Title: ENSRNOG00000067246, RRM domain-containing protein in Rattus norvegicus

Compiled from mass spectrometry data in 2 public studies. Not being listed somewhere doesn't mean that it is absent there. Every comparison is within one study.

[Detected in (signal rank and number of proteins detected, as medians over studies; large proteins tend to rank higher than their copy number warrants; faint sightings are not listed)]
* NR8383 cells	no. 950 of 6000 (1 study)
* glomerulus	no. 3000 of 6200 (1 study)
* kidney tubules	no. 3100 of 5900 (1 study)